mel-32 Serine hydroxymethyltransferase in Caenorhabditis elegans

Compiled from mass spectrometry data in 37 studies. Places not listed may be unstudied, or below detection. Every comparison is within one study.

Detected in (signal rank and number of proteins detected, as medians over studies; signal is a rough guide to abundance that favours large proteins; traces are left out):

- whole animal [no. 61 of 4300 (5 studies, 33 to 180)]
- young adult [no. 89 of 3000 (4 studies, 61 to 190)]
- intestine [no. 79 of 2100 (1 study)]
- whole body [no. 130 of 4700 (11 studies, middle half 84 to 230)]
- embryo [no. 82 of 1900 (1 study)]
- dauer larva [no. 120 of 3100 (1 study)]
- whole organism [no. 140 of 3800 (7 studies, 54 to 230)]
- gravid adult [no. 140 of 3400 (1 study)]
- gonad [no. 140 of 2500 (1 study)]
- L4 larva [no. 190 of 3800 (2 studies, 170 to 210)]
- larva [no. 180 of 3300 (1 study)]
- adult worm [no. 180 of 2100 (1 study)]
- germline [no. 190 of 720 (1 study)]
- whole body (Caenorhabditis elegans with Salmonella enterica) [no. 210 of 320 (1 study)]
- whole worm [no. 470 of 1400 (1 study)]

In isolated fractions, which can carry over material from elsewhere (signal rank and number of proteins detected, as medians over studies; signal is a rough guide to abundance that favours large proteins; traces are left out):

- whole-animal lysate, soluble fraction [no. 60 of 4000 (1 study)]
- whole animal, insoluble fraction [no. 130 of 3900 (1 study)]
- whole-animal lysate, insoluble fraction [no. 140 of 2700 (1 study)]
- whole animal, polysomes [no. 250 of 2900 (1 study)]
- larva, soluble fraction [no. 190 of 790 (1 study)]
- L4 larva, mitochondria [no. 510 of 5900 (1 study)]

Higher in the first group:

- insoluble fraction of lysate from non-synchronized hsp-17 deletion Caenorhabditis elegans heated at 37 °C | added Sip1 vs no added chaperone | 1.5-fold (n=4)

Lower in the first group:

- single whole adult Caenorhabditis elegans worms | adult day 10 vs adult day 1 | 1.9-fold (n=10)
- single whole adult Caenorhabditis elegans worms | adult day 10 vs adult day 5 | 2.3-fold (n=10)
- insoluble protein aggregates from Caenorhabditis elegans | day 6 vs day 0, wild type | 2-fold (n=3)
- whole wild-type Caenorhabditis elegans worms grown on E. coli | metformin (100 mM) vs untreated, in wild-type worms | 1.6-fold (n=3)

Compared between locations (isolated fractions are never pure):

- Caenorhabditis elegans | gonad vs intestine, single-worm tissue | 2-fold lower (n=6)
- Caenorhabditis elegans | gonad vs intestine, tissue pooled from five worms | 2.6-fold lower (n=4)
- Caenorhabditis elegans | gonad vs intestine | 2.2-fold lower (n=3)